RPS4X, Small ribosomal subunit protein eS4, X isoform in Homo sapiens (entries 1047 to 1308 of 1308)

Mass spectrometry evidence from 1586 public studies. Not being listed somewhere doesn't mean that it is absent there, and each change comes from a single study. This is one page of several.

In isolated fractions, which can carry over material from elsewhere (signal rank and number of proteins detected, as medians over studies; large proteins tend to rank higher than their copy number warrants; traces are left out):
  naive pluripotent stem cells, chromatin	#460 of 5600 (1 study)
  HCT116 cells, mitochondria	#330 of 2700 (1 study)
  HEK293 cells, chromatin	#420 of 4500 (1 study)
  HAP1 cells, mitochondria	#330 of 2700 (1 study)
  KOPN-8 cells, cell surface	#300 of 2100 (1 study)
  HEK293T cells, culture medium	#250 of 1600 (1 study)
  retina, extracellular vesicles	#230 of 1300 (1 study)
  lung cancer cell lines, culture medium	#420 of 4100 (1 study)
  K562 cells, lysosomal insoluble fraction	#390 of 3600 (1 study)
  RS4;11 cells, cell surface	#340 of 2600 (1 study)
  pancreatic cancer cell lines, cell surface	#400 of 3600 (1 study)
  trophectoderm stem cells, extracellular vesicles	#320 of 2300 (1 study)
  HEK293 cells, mitochondria	#390 of 3400 (5 studies, 260 to 1200)
  SK-N-AS cells, plasma membrane	#440 of 4400 (1 study)
  BEAS-2B cells, nucleus	#410 of 3600 (1 study)
  pancreatic stellate cells, culture medium	#320 of 2100 (1 study)
  aortic valve, core matrisome extract	#190 of 740 (1 study)
  SEM cells, cell surface	#340 of 2400 (1 study)
  brain microvascular endothelial cells, extracellular vesicles	#330 of 2200 (2 studies, 310 to 350)
  gastric mucus, mucus	#220 of 970 (1 study)
  cancer-associated fibroblasts, culture medium	#460 of 4100 (1 study)
  neuroblastoma tumoroids, culture medium	#250 of 1200 (1 study)
  pancreatic stellate cells, cell surface	#300 of 1800 (1 study)
  TOM-1 cells, cell surface	#350 of 2300 (1 study)
  Ewing sarcoma xenograft tumors, plasma membrane (Homo sapiens with Mus musculus)	#310 of 1800 (1 study)
  K562 cells, mitochondria insoluble fraction	#380 of 2700 (1 study)
  virions (Human betaherpesvirus 5 with Homo sapiens)	#380 of 2800 (1 study)
  regulatory T cells, extracellular vesicles	#210 of 840 (1 study)
  HCT116 cells, nucleoli	#240 of 970 (1 study)
  MCF10A cells, extracellular vesicles	#340 of 2100 (1 study)
  MDA-MB-231 cells, sheddome supernatant	#340 of 2100 (1 study)
  lung, extracellular vesicles	#320 of 1800 (1 study)
  nasal epithelial cells, mucus	#480 of 4000 (1 study)
  U2OS cells, mitochondrial membranes	#460 of 3600 (1 study)
  HaCaT cells, culture medium	#280 of 1300 (1 study)
  HAP1 cells, nucleus	#380 of 2400 (1 study)
  ascites, extracellular vesicles	#320 of 1600 (2 studies, 310 to 320)
  H69AR cells, membranes	#230 of 830 (1 study)
  cerebral cortex, sarkosyl-insoluble fraction	#340 of 1800 (1 study)
  MHCCLM3 cells, extracellular vesicles	#310 of 1500 (1 study)
  T47D cells, mitochondria	#370 of 2100 (1 study)
  spinal cord, synaptoneurosomes	#610 of 5500 (1 study)
  skin, cellular extract	#310 of 1500 (1 study)
  lung, soluble fraction	#390 of 2300 (1 study)
  MDA-MB-231 cells, membranes	#540 of 4300 (1 study)
  K562 cells, NP-40-soluble fraction	#610 of 5400 (1 study)
  pancreatic cancer cell lines, nucleus	#440 of 2800 (1 study)
  PANC-1 cells, extracellular vesicles	#420 of 2500 (1 study)
  SHEP21N cells, membranes	#480 of 3200 (1 study)
  brain microvessels, microvessels	#340 of 1600 (1 study)
  OMM2.5 cells, extracellular vesicles	#340 of 1600 (1 study)
  REH cells, cell surface	#410 of 2300 (1 study)
  HEK293T cells, lysosomes	#450 of 2700 (1 study)
  K562 cells, mitochondria soluble fraction	#400 of 2200 (1 study)
  HEK293 cells, soluble fraction	#580 of 4300 (1 study)
  HBEC34-KT cells, culture medium	#630 of 5000 (1 study)
  Caco-2 cells, extracellular vesicles	#360 of 1700 (1 study)
  MIHA cells, extracellular vesicles	#380 of 1800 (1 study)
  NB-EBC1 cells, plasma membrane	#630 of 5000 (1 study)
  HEK293 cells, culture medium	#450 of 2500 (1 study)
  appendix, lysosome-enriched fraction	#420 of 2100 (1 study)
  Caco-2 cells, culture medium	#410 of 2100 (2 studies, 270 to 560)
  cerebral organoids, extracellular vesicles	#320 of 1300 (1 study)
  angular gyrus, Sarkosyl-soluble fraction	#580 of 4000 (1 study)
  Kelly cells, plasma membrane	#530 of 3400 (1 study)
  SH-SY5Y cells, mitochondria	#500 of 3000 (1 study)
  MHCC97L cells, extracellular vesicles	#360 of 1500 (1 study)
  THP-1 cells, culture medium	#410 of 2000 (1 study)
  cingulate gyrus, sarkosyl-insoluble fraction	#310 of 1100 (1 study)
  fibroblasts, cytosol	#750 of 6100 (1 study)
  amniotic fluid, extracellular vesicles	#630 of 4100 (2 studies, 530 to 720)
  PANC-1 cells, cell surface	#370 of 1400 (1 study)
  retinal pigment epithelium, mitochondria-enriched fraction	#640 of 4100 (1 study)
  HEK293T cells, mitochondria	#530 of 2800 (2 studies, 500 to 560)
  fibroblasts, cytosol (Homo sapiens with Murine respirovirus)	#790 of 5900 (1 study)
  MDA-MB-231 cells, culture medium	#560 of 3000 (1 study)
  cerebral cortex, synaptoneurosomes	#750 of 5400 (1 study)
  adipocytes, mitochondria	#460 of 2000 (1 study)
  OE21 cells, culture medium	#360 of 1200 (1 study)
  liver, RIPA-insoluble fraction	#410 of 1600 (1 study)
  fetal cortex cerebroids, cellular CHAPS-soluble fraction	#550 of 2700 (1 study)
  DiFi cells, extracellular nanoparticles	#380 of 1300 (1 study)
  MDA-MB-231 cells, mitochondria	#480 of 2100 (1 study)
  RPE1 cells, chromatin	#730 of 4600 (1 study)
  liver, RIPA-soluble fraction	#520 of 2200 (1 study)
  breast adipose tissue, extracellular vesicles	#530 of 2300 (1 study)
  skin, amyloid fibril extract	#510 of 1900 (1 study)
  SUIT-2 cells, culture medium	#530 of 1900 (1 study)
  neuroblastoma xenograft, plasma membrane	#810 of 4300 (1 study)
  ARPE-19 cells, late endosomes	#620 of 2400 (1 study)
  K562 cells, mitochondria	#710 of 3100 (1 study)
  3D bone model, culture medium	#610 of 2300 (1 study)
  HD-MB03 cells, nucleus	#600 of 2200 (1 study)
  HT-29 cells, culture medium	#620 of 2200 (1 study)
  stem cells from human exfoliated deciduous teeth, culture medium	#640 of 2100 (1 study)
  plasma cells, cell surface	#830 of 3500 (1 study)
  MIA PaCa-2 cells, culture medium	#710 of 2500 (1 study)
  pancreatic ductal adenocarcinoma cells, secretome	#790 of 3100 (1 study)
  ARPE-19 cells, early endosomes	#720 of 2600 (1 study)
  white matter, extracellular vesicles	#840 of 3500 (1 study)
  IMR-90 cells, soluble fraction	#1200 of 7100 (1 study)
  angular gyrus, sarkosyl-insoluble fraction	#920 of 4000 (1 study)
  retina, lysis buffer extract	#1200 of 4400 (1 study)
  colorectal cancer organoids, culture medium	#1100 of 3700 (1 study)
  PC-3 cells, membranes	#1400 of 4600 (1 study)
  LS1034 cells, culture medium	#1700 of 5700 (1 study)

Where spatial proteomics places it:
  ribosome	Flp-In 293 cells, U2OS cells, SGBS adipocytes, THP-1 cells, iNeurons, CFBE41o- cells

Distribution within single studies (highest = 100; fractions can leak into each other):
  fractions of HEK293 cells: cytosol 100, whole 63, crude membranes 46, plasma membrane 9
  hepatocytes 100, liver sinusoidal endothelial cells 61, hepatic stellate cells 58, Kupffer cells 44
  SD-1 cells 100, HL-60 cells 74, HEL92.1.7 cells 65, NB4 cells 63, down to MM1 cells 47
  fractions of trophectoderm stem cells: nanovesicles 100, whole 65, extracellular vesicles 32
  MIA PaCa-2 cells 100, HPAC cells 82, SW1990 cells 81, PANC-1 cells 65, down to Panc 10.05 cells 51
  pancreatic stellate cells 100, PANC-1 and stellate cell co-culture 50, PANC-1 cells 49
  pancreatic stellate cells 100, PANC-1 cells 55, PANC-1 and stellate cell co-culture 50
  bone marrow reticulocytes 100, reticulocytes 7
  fractions of neural stem cells: whole 100, cytosol 93, nucleus 37
  fractions of MDA-MB-231 cells: blebbisomes 100, small extracellular vesicles 76, large extracellular vesicles 47, motile vesicles 43

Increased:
  PeS-9 (4 µM, 48 h) vs DMSO vehicle [human 22Rv1 prostate cancer cells]: 2× (n=3)
  CR-1-31-B (10 nM, 36 h) vs DMSO [human A375 melanoma cells]: 1.5× (n=4)
  EBV infection (2 days) vs uninfected [primary B cells isolated from human peripheral blood and cultured]: 1.5× (n=3)
  EBV infection (4 days) vs uninfected [primary B cells isolated from human peripheral blood and cultured]: 1.6× (n=3)
  EBV infection (7 days) vs uninfected [primary B cells isolated from human peripheral blood and cultured]: 1.6× (n=3)
  EBV infection (14 days) vs uninfected [primary B cells isolated from human peripheral blood and cultured]: 1.4× (n=3)
  EBV infection (28 days) vs uninfected [primary B cells isolated from human peripheral blood and cultured]: 1.5× (n=3)
  bone marrow (immature) reticulocytes vs circulating reticulocytes [human bone marrow reticulocytes vs human circulating reticulocytes isolated from peripheral blood]: 11× (n=4)
  triple-negative breast tumor vs matched adjacent non-tumor tissue [surgically resected breast tissue from patients with triple-negative breast cancer]: 1.7× (n=9)
  RS-35d (20 µM, 24 h) vs DMSO vehicle [human BxPC-3 pancreatic ductal adenocarcinoma cells]: 1.6× (n=3)
  48 h after BCR stimulation vs before stimulation [primary chronic lymphocytic leukemia B cells from peripheral blood of patients, cultured ex vivo]: 2.2× (n=6)
  96 h after BCR stimulation vs before stimulation [primary chronic lymphocytic leukemia B cells from peripheral blood of patients, cultured ex vivo]: 2.8× (n=6)
  colon tumour vs non-tumour mucosa [extracellular vesicles isolated from the interstitium of human colon tissue]: 2.9× (n=10)
  CSC-enriched spheroids in serum-free 3D culture vs adherent parental cells in serum-containing medium [human HCT116 colorectal cancer cells]: 1.5× (n=3)
  MG132 vs DMSO in cysteine-free medium [human HEK293T cells]: 2.3× (n=4)
  MARCHF6 knockout vs non-targeting control [human HEK293T cells]: 1.5× (n=3)
  aneurysm tissue without thrombus vs control aorta [infrarenal abdominal aorta tissue from human adults]: 1.9× (n=5)
  JC polyomavirus infection (day 14) vs mock infection [small extracellular vesicles from the supernatant of human iPSC-derived astrocytes]: 1.6× (n=4)
  JC polyomavirus infection (day 21) vs mock infection [small extracellular vesicles from the supernatant of human iPSC-derived astrocytes]: 2× (n=4)
  JC polyomavirus infection (day 28) vs mock infection [small extracellular vesicles from the supernatant of human iPSC-derived astrocytes]: 2× (n=4)
  heat shock (0 h recovery) vs mock shock [NP-40-soluble proteins of human K562 cells]: 1.3× (n=3)
  heat shock (1 h recovery) vs mock shock [NP-40-soluble proteins of human K562 cells]: 1.3× (n=3)
  heat shock (2 h recovery) vs mock shock [NP-40-soluble proteins of human K562 cells]: 1.4× (n=3)
  severe alcohol-related hepatitis vs healthy liver [RIPA-insoluble protein fraction of human liver tissue]: 2.8× (n=11)
  MALAT1 knockdown vs negative control [human LM3 hepatocellular carcinoma cells]: 1.7× (n=3)
  formalin-fixed paraffin-embedded vs fresh frozen preservation [WHO grade I meningioma tumour tissue from patients]: 2.2× (n=8)
  48 h after enzymatic dissociation vs undissociated monolayer [human induced pluripotent stem cell-derived retinal pigment epithelium monolayers]: 1.4× (n=3)
  7 days after wounding vs 1 day after wounding [full-thickness skin biopsies from leg wounds of healthy older adults]: 1.3× (n=14)
  lytic reactivation vs latent, both UV-crosslinked [XRNAX interphase extracts from KSHV-infected human TREx-BCBL1-RTA cells]: 2.4× (n=2)

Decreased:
  term vs second trimester gestation [extracellular vesicles isolated from human amniotic fluid]: 1.9× (n=6)
  prototypic OROV BeAn infection vs mock [brain organoids derived from human induced pluripotent stem cells]: 2.1× (n=3)
  TWS119 (7 µmol/L) vs DMSO [chronically stimulated human primary CD8+ T cells expanded in culture]: 4.2× (n=3)
  day 43 vs day 0 of differentiation [human cerebral organoids derived from stem cells]: 1.5× (n=4)
  day 70 vs day 0 of differentiation [human cerebral organoids derived from stem cells]: 1.4× (n=4)
  day 120 vs day 0 of differentiation [human cerebral organoids derived from stem cells]: 1.5× (n=4)
  FBL knockdown vs scrambled control, 96 h [cultured human cells]: 1.5× (n=3)
  STM METTL3 inhibitor vs DMSO [cultured human cells]: 1.5× (n=4)
  LIN28B siRNA vs non-targeting control siRNA [human Daoy medulloblastoma cells]: 1.6× (n=3)
  14 days of differentiation (PBS) vs undifferentiated [human neural stem cells differentiated in culture for 14 days vs human neural stem cells in culture]: 1.9× (n=3)
  30 days of differentiation vs undifferentiated stem cells [human neocortex-derived neuroepithelial stem cell cultures]: 1.5× (n=3)
  90 days of differentiation vs undifferentiated stem cells [human neocortex-derived neuroepithelial stem cell cultures]: 1.9× (n=3)
  120 days of differentiation vs undifferentiated stem cells [human neocortex-derived neuroepithelial stem cell cultures]: 1.7× (n=2)
  neoplastic parenchyma vs histologically healthy acinar parenchyma [microdissected parenchymal regions of pancreas from pancreatic ductal adenocarcinoma patients]: 3× (n=9)
  UVA irradiation (24 h) vs unirradiated [human HaCaT keratinocyte cell line]: 1.6× (n=5)
  heat shock vs control [crude chromatin fraction of human HEK293 cells]: 1.7× (n=3)
  MRPS31 knockout vs wild type [human HEK293 cells]: 1.7× (n=4)
  day 12 of hepatogenic differentiation vs day 0 undifferentiated [human induced pluripotent stem cells undergoing hepatogenic differentiation]: 2.1× (n=4)
  day 12 of HC3X differentiation vs day 0 undifferentiated [human induced pluripotent stem cells undergoing hepatogenic differentiation]: 2.3× (n=4)
  day 20 of HC3X differentiation vs day 0 undifferentiated [human induced pluripotent stem cells undergoing hepatogenic differentiation]: 2.5× (n=4)
  day 7 vs day 0 of differentiation [human imBMEP-A immortalized bone marrow erythroid progenitor cells]: 2.3× (n=8)
  induced hepatocytes vs iPSCs, both control [induced hepatocytes differentiated from human iPSCs in culture vs human induced pluripotent stem cells]: 2.5× (n=5)
  Ngn2-induced neurons (18 days) vs hiPSCs [human hiPSC-derived Ngn2-induced neurons vs human hiPSCs]: 1.8× (n=2)
  differentiation time point 10 vs time point 1 [human iPSC-derived NGN2-induced glutamatergic neurons]: 2.9× (n=2)
  day 2 vs day 0 of neuronal differentiation [H9 human embryonic stem cells differentiating into induced neurons by NGN2 induction]: 1.5× (n=2)
  day 4 vs day 0 of neuronal differentiation [H9 human embryonic stem cells differentiating into induced neurons by NGN2 induction]: 1.8× (n=2)
  day 6 vs day 0 of neuronal differentiation [H9 human embryonic stem cells differentiating into induced neurons by NGN2 induction]: 1.9× (n=2)
  day 8 vs day 0 of neuronal differentiation [H9 human embryonic stem cells differentiating into induced neurons by NGN2 induction]: 2× (n=2); this study has 3 more such comparisons
  9 days of differentiation vs undifferentiated iPSCs [human iPSC-derived NGN2-induced glial-free excitatory neurons (igNeurons) differentiated from iPSCs]: 2.6× (n=3)
  day 40 neurons vs undifferentiated iPSCs [human iPSC-derived NGN2-induced glial-free excitatory neurons (igNeurons) differentiated from iPSCs]: 4.1× (n=3)
  day 7 of neuronal induction vs undifferentiated iPSCs [human iPSC-derived cells carrying doxycycline-inducible NGN2, cultured feeder-free]: 1.8× (n=3)
  day 14 of neuronal induction vs undifferentiated iPSCs [human iPSC-derived cells carrying doxycycline-inducible NGN2, cultured feeder-free]: 1.7× (n=3)
  day 17 of differentiation vs day 0 [human induced pluripotent stem cells differentiated into keratinocytes in culture]: 1.7× (n=5)
  day 7 of neuronal differentiation vs undifferentiated iPSCs [human KOLF2.1J iPSCs differentiated into neurons in culture]: 2× (n=5)
  day 10 of neuronal differentiation vs undifferentiated iPSCs [human KOLF2.1J iPSCs differentiated into neurons in culture]: 2.9× (n=5)
  day 14 of neuronal differentiation vs undifferentiated iPSCs [human KOLF2.1J iPSCs differentiated into neurons in culture]: 2.9× (n=5)
  day 21 of neuronal differentiation vs undifferentiated iPSCs [human KOLF2.1J iPSCs differentiated into neurons in culture]: 2.9× (n=5)
  day 28 of neuronal differentiation vs undifferentiated iPSCs [human KOLF2.1J iPSCs differentiated into neurons in culture]: 2.9× (n=5)
  day 5 vs day 0 of doxycycline-induced NGN3 differentiation [human NGN3-inducible iPSC-derived neurons (NGN3m line) differentiated in culture]: 1.8× (n=3)
  day 7 of differentiation vs day 0 iPSCs [human Ff-I01 iPSCs differentiated into hepatocyte-like cells in 2D culture]: 2.3× (n=3)
  day 9 of differentiation vs day 0 iPSCs [human Ff-I01 iPSCs differentiated into hepatocyte-like cells in 2D culture]: 1.8× (n=3)
  day 11 of differentiation vs day 0 iPSCs [human Ff-I01 iPSCs differentiated into hepatocyte-like cells in 2D culture]: 1.8× (n=3)
  day 13 of differentiation vs day 0 iPSCs [human Ff-I01 iPSCs differentiated into hepatocyte-like cells in 2D culture]: 2.6× (n=3); this study has 2 more such comparisons
  apical-out suspension culture vs Matrigel culture, both in differentiation medium for 6 days [human jejunal enteroids derived from adult stem cells]: 1.7× (n=4)
  differentiation day 2 (48 h) vs proliferating myoblasts (day -1) [immortalized human KM155C25 skeletal muscle satellite cells]: 1.3× (n=3)
  differentiation day 3 (72 h) vs proliferating myoblasts (day -1) [immortalized human KM155C25 skeletal muscle satellite cells]: 1.3× (n=3)
  differentiation day 4 (96 h) vs proliferating myoblasts (day -1) [immortalized human KM155C25 skeletal muscle satellite cells]: 1.3× (n=3)
  day 15 of differentiation vs day 0, wild type [human LUHMES cells differentiated towards neurons in culture]: 2.3× (n=3)
  co-culture with neural progenitor cells vs spheroids alone [human MCF-7 breast cancer cells FACS-sorted from 3D spheroids]: 1.5× (n=4)
  palbociclib (7 days) vs DMSO, in serum-containing medium [human MDA-MB-231 breast cancer cells]: 1.7× (n=2)
  MDA-MB-231 triple-negative breast cancer cells vs non-tumorigenic MCF-10A cells [human MDA-MB-231 breast cancer cells vs human MCF-10A breast epithelial cells]: 1.6× (n=9)
  100 nM crenolanib vs DMSO control [extracellular vesicles secreted by human MOLM-14 acute myeloid leukemia cells]: 1.4× (n=3)
  10 nM crenolanib plus 50 nM HPI-1 vs DMSO control [extracellular vesicles secreted by human MOLM-14 acute myeloid leukemia cells]: 1.5× (n=3)
  interferon gamma (M1 polarisation) vs M-CSF-only control [surface proteins of human monocyte-derived macrophages differentiated in culture from CD14+ blood monocytes]: 1.8× (n=2)
  differentiation time point 10 vs time point 1 [human iPSC-derived patterned motor neurons]: 2.5× (n=2)
  neural progenitor cells vs pluripotent stem cells [neural progenitor cells differentiated from human induced pluripotent stem cells vs human induced pluripotent stem cells]: 1.7× (n=6)
  3D neurosphere culture vs 2D monolayer culture [iPSC-derived neural stem cells from human donors]: 1.3× (n=5)
  day 21 neural stem cells vs day 0 iPSCs [3D neural stem cell spheroids derived from human SBAD2 iPSCs by neural induction vs human SBAD2 induced pluripotent stem cells]: 2.2× (n=5)
  acinar cell carcinoma vs normal [formalin-fixed paraffin-embedded pancreas tissue from people]: 1.8× (n=9)
  pancreatoblastoma vs normal [formalin-fixed paraffin-embedded pancreas tissue from people]: 1.6× (n=9)
  pancreatic ductal adenocarcinoma vs normal [formalin-fixed paraffin-embedded pancreas tissue from people]: 3× (n=9)
  500 nM brequinar (7 days) vs DMSO [human PaTu-8902 pancreatic cancer cells]: 1.6× (n=3)
  5 uM brequinar (7 days) vs DMSO [human PaTu-8902 pancreatic cancer cells]: 2.5× (n=3)
  5 uM brequinar (24 h) vs DMSO [human PaTu-8988T pancreatic cancer cells]: 1.5× (n=3)
  differentiated vs undifferentiated, wild type [human SH-SY5Y neuroblastoma cells]: 1.7× (n=3)
  retinoic acid in 10% FBS for 6 days vs undifferentiated [human SH-SY5Y neuroblastoma cells]: 1.9× (n=3)
  retinoic acid then retinoic acid plus TPA in 10% FBS for 6 days vs undifferentiated [human SH-SY5Y neuroblastoma cells]: 2.1× (n=3)
  retinoic acid in 3% FBS for 6 days vs undifferentiated [human SH-SY5Y neuroblastoma cells]: 1.9× (n=3)
  retinoic acid then retinoic acid plus TPA in 3% FBS for 6 days vs undifferentiated [human SH-SY5Y neuroblastoma cells]: 1.8× (n=3)
  500 nM decitabine vs untreated [human SKOV3-IP1 ovarian cancer cells]: 1.9× (n=3)
  periprosthetic joint infection vs non-infectious arthroplasty failure [sonicate fluid from arthroplasty components removed at revision surgery from people]: 1.6× (n=24)
  oxaliplatin vs untreated, both with scramble siRNA [human SW620 colorectal cancer cells]: 4.3× (n=3)
  oxaliplatin vs untreated, both with OGT knockdown [human SW620 colorectal cancer cells]: 3.4× (n=3)
  TNF plus cycloheximide (24 h) vs before treatment [culture supernatant of human THP-1 cells]: 1.7× (n=4)
  DON plus prostratin vs untreated [human U1 promonocytic cells latently infected with HIV-1]: 1.3× (n=3)
  aging vs control [human WI-38 fibroblast cells]: 1.5×

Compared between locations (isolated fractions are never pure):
  late vs early endosomes, infected without amphotericin B [Homo sapiens A549 cells]: 1.7× lower (n=3)
  primary adipocytes vs stromal vascular fraction [Homo sapiens]: 1.9× lower (n=7)
  EV-rich SEC fraction vs bulk protein SEC fraction [Homo sapiens ascites]: 34× higher (n=12)
  P1 subpopulation vs unfractionated bulk sEVs [Homo sapiens cardiac progenitor cells extracellular vesicles]: 2.1× lower (n=4)
  P1 vs P2 subpopulation [small extracellular vesicles from human cardiac progenitor cell cultures, SEC-separated]: 1.6× lower (n=4)
  nucleus vs cytosol, resting cells [Homo sapiens CD4+ T cells]: 2.8× lower (n=3)
  membrane/organelle fraction vs cytosol, resting cells [Homo sapiens CD4+ T cells]: 3.3× lower (n=3)
  nucleus vs cytoplasm in mock-infected cells [Homo sapiens cultured cells]: 1.5× higher (n=4)
  cultured fibroblasts vs cultured keratinocytes [Homo sapiens]: 2.3× higher (n=5)
  exomeres vs extracellular vesicle pellet, 2D culture [conditioned medium of human DiFi colorectal cancer cells]: 3.6× lower (n=3)
  supermeres vs extracellular vesicle pellet, 2D culture [conditioned medium of human DiFi colorectal cancer cells]: quantified only in EV pellet 2D (n=3)
  exomeres vs extracellular vesicle pellet, 3D culture [conditioned medium of human DiFi colorectal cancer cells]: 3.5× lower (n=3)
  supermeres vs extracellular vesicle pellet, 3D culture [conditioned medium of human DiFi colorectal cancer cells]: quantified only in EV pellet 3D (n=3)
  non-vesicular fraction vs small EVs [conditioned medium of human DiFi colorectal cancer cells grown in a 3D hollow-fiber bioreactor]: quantified only in Non-vesicular (n=4)
  fibroblasts vs iPSCs [Homo sapiens]: 1.3× lower (n=3)
  plasma membrane vs whole cell lysate [Homo sapiens HEK293 cells]: 6.5× lower (n=3)
  nuclear fraction vs cytoplasmic fraction [Homo sapiens HEK293F cells]: 1.6× lower (n=4)
  microsomes vs cell lysate [human HEK293T cells expressing cleavable epitope-tagged REEP5]: 2.4× higher (n=3)
  microsomes vs cell lysate [human HEK293T cells expressing cleavable epitope-tagged SEC61b]: 2.8× higher (n=3)
  hepatic stellate cells vs hepatocytes [Homo sapiens]: 1.6× lower (n=3)
  30,000 g pellet vs 10,000 g pellet [extracellular vesicles from conditioned medium of human Jurkat cells]: 1.5× lower (n=3)
  liver sinusoidal endothelial cells vs hepatocytes [Homo sapiens]: 1.6× lower (n=3)
  low-density vs normal-density neutrophils, both from G-CSF-treated donors [Homo sapiens]: 3.8× higher (n=6)
  low-density vs normal-density neutrophils, both after surgery [Homo sapiens]: 3.2× higher (n=4)
  MoVes vs small EVs [extracellular vesicles from human MDA-MB-231 breast cancer cells]: 1.7× lower (n=3)
  extracellular vesicle fraction vs soluble factor fraction [serum-free conditioned medium of human MRC5 lung fibroblasts]: 3.1× higher (n=5)
  nucleus vs whole cell input [human neural stem cells]: 2.7× lower (n=4)
  nucleus vs cytosol [human neural stem cells]: 2.5× lower (n=4)
  islets vs exocrine tissue, non-pregnant [Homo sapiens]: 2.5× lower (n=6)
  PC3 vs 22RV1 cells, both vehicle controls in full medium [Homo sapiens]: 3× higher (n=2)
  small extracellular vesicles vs cell lysate [human SW480 colorectal cancer cells]: 4.3× lower (n=3)
  large extracellular vesicles vs cell lysate [human SW480 colorectal cancer cells]: 3× lower (n=3)
  small extracellular vesicles vs cell lysate [human SW620 colorectal cancer cells]: 18× lower (n=3)
  large extracellular vesicles vs cell lysate [human SW620 colorectal cancer cells]: 5.9× lower (n=3)
  extracellular vesicles vs whole cell lysate [Homo sapiens trophectoderm stem cells]: 1.8× lower (n=6)

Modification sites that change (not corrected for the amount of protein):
  K53 ubiquitination (GlyGly-Lys) (P62701): SARS-CoV-2 infection (24 h) vs mock [human A549-ACE2 cells]: 1.7× lower (n=4)
  K62 ubiquitination (GlyGly-Lys) (P62701): SARS-CoV-2 infection (24 h) vs mock [human A549-ACE2 cells]: 1.7× lower (n=4)
  K71 GlyGly(K) remnant of ubiquitin and ISG15 conjugation (P62701): ISG15 knockdown vs control [lipid droplets isolated from oleic acid-treated, Mycobacterium tuberculosis-infected human THP-1 macrophages]: quantified only in Control (n=3)
  S223 phosphorylation (P62701): 10% serum (10 min) vs untreated [human cardiac myocytes (HCM) in culture]: 2.6× lower (n=4)
  S223 phosphorylation (P62701): copanlisib plus subasumstat (24 h) vs vehicle control (24 h) [human pancreatic ductal adenocarcinoma cells]: 1.7× higher (n=3)